## Sus scrofa EGFLAM EGF like, fibronectin type III and laminin G domains [ENSSSCP00000022455]

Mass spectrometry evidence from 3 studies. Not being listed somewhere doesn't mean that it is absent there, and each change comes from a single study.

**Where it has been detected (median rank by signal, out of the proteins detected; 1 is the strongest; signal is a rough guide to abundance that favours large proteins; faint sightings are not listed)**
• left ventricle: #2900 of 5000 (1 study)
• right ventricle: #3100 of 5000 (1 study)
• longissimus dorsi muscle: #3300 of 5100 (1 study)
• pancreas: #4800 of 6900 (1 study)